**GLYMA_10G069600 (Ras-related protein RABA1f), Glycine max [A0A0R0HYT3]**

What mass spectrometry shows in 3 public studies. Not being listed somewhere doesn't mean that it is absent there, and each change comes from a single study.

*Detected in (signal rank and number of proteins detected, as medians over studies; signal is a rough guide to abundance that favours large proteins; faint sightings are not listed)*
  root — rank 2600 of 5500 (1 study)
  radicle — rank 2100 of 3100 (1 study)
  leaf — rank 4400 of 7200 (1 study)